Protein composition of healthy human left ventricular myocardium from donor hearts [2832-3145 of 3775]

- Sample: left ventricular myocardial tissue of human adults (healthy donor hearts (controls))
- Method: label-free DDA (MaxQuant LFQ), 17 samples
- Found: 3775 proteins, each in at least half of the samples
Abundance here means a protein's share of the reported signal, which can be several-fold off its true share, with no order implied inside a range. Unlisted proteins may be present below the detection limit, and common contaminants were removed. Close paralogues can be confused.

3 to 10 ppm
- ABRACL
- ACOX2
- ADA
- ADI1
- AGPAT1
- AGPAT3
- AHNAK2
- AP3D1
- AS3MT
- ASL
- ATXN2
- BAK1
- BOLA3
- BST1
- C1R
- CCDC168
- CCDC93
- CD74
- CDK6
- CHCHD1
- CHMP2A
- CHMP3
- CHTOP
- CMC2
- COA1
- COA4
- COL4A6
- COMMD3-BMI1
- COPG2
- CPB2
- CPQ
- CPSF6
- CTSA
- CTSH
- CTSL
- CYP2J2
- DCPS
- DCTPP1
- DEFA3/DEFA1
- DHX30
- DHX38
- DMPK
- DNAJB11
- DNAJB5
- DNAJC7
- DPY30
- DYNC1I1
- EIF2B1
- EIF2B3
- ELOVL1
- EMILIN3
- EXOC3
- F11R
- FAM3C
- FOXRED1
- FRMD3
- FSD2
- FUBP3
- GAPVD1
- GGCT
- GIMAP8
- GLRX2
- GMPR
- GMPS
- GNG11
- GOLIM4
- GOLPH3
- GPHN
- GPKOW
- GRAMD1A
- GUF1
- HBG1
- HDGFL2
- HLA-C
- HOOK3
- HSPBP1
- IGFALS
- IGLV1-47
- IGSF8
- IKBIP
- IMPA2
- ITIH5
- KANK1
- KIF21A
- KYAT3
- LAMTOR3
- LGALS8
- LPIN1
- LRRC14B
- LSM8
- LTBP1
- MAPDA
- MIA3
- MICAL3
- MIEF2
- MIEN1
- MOB1A/MOB1B
- MRC2
- MRM3
- MRPL18
- MTHFS
- MTR
- MTRF1L
- MYH8
- NAA10
- NCSTN
- NGLY1
- NLN
- NT5E
- PCBP4
- PEX14
- PEX19/DCAF8
- PGLYRP2
- PIR
- PLCD3
- PLCL2
- PLOD1
- PPCS
- PPP1R1A
- PRCP
- PREB
- PRPH
- PRRC1
- PTDSS1
- PURB
- RANBP2
- RANBP6
- RBM14
- RBP7
- RBPMS2
- RBX1
- RFX5
- RIC8A
- RILPL1
- ROCK1
- SAA4
- SAE1
- SAFB
- SCAMP1
- SCLY
- SCN5A
- SCPEP1
- SEC61A1
- SEC63
- SEPHS1
- SF3B6
- SH3GL1
- SH3KBP1
- SLC41A3
- SLC4A1
- SNCG
- SNRPA
- SNX12
- SNX18
- SPAG9
- SPATS2L
- SRP68
- STAB1
- STK39
- STX4
- TANC1
- TARS2
- TES
- TFB2M
- THY1
- TIGAR
- TMTC3
- TNS3
- TOP2B
- TRA2B
- TRAPPC6B
- TRDN
- TRMT61B
- TSPAN9
- TTC19
- TUBAL3
- TXNDC15
- UNG
- WDR13
- WIPI1
- WNK1
- YAP1
- YES1
- YTHDF3
- ZFYVE21
- ZW10

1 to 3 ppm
- AACS
- AHCYL1
- AKT1
- AKTIP
- ARFGEF2
- ARIH2
- ATP6V0A1
- ATP6V1D
- BLM
- BPNT2
- C1QB
- CD58
- CENPV
- CGNL1
- CHPT1
- CMC4
- COG5
- CTTNBP2NL
- CUTC
- CXADR
- CYFIP2
- DAZAP1
- DBN1
- DCTN5
- DCTN6
- DCUN1D1
- DNAJC5
- DPY19L1
- EMC8
- EPG5
- FAM98C
- FCGRT
- FNTB
- FTO
- GET4
- GMPR2
- GNAQ
- GNG2
- GTF3C4
- H1-4
- HACD3
- HCFC1
- HEATR1
- HIP1
- HMBS
- HTD2
- HYCC1
- INPP1
- ITPA
- KIF5A
- KRAS
- LIAS
- LIPE
- MAP1S
- MATN2
- MOCS2
- MPP1
- MRPL16
- MRPL48
- MXRA5
- NASP
- NAV1
- NTMT1
- NUBP1
- NUCKS1
- NUP155
- PALM
- PARL
- PAWR
- PHYKPL
- PLEKHA6
- PLXDC2
- POGLUT3
- PROS1
- PRX
- PSMD10
- PTK2
- QRSL1
- RAB3A
- RAB8A
- RAP2B
- RAP2C
- RASIP1
- RBBP4
- RDH11
- RGN
- RPE
- RPRD1B
- RTN1
- SCAMP2
- SCFD2
- SCN7A
- SCO2
- SEC61G
- SELENOF
- SELENOT
- SERGEF
- SERPINE2
- SETD7
- SH3GLB2
- SIRT2
- SLIT2
- SNAP29
- SNX27
- SORT1
- SRSF10
- SRSF4
- STAMBP
- SURF6
- TAMM41
- TARS3
- TBC1D17
- TBCE
- THUMPD1
- TIMM17B
- TIMM29
- TMEM177
- TMX1
- TNNI3K
- TNS2
- TRIP12
- TXNIP
- UBE2O
- UBLCP1
- USP28
- VPS11
- VPS16
- YME1L1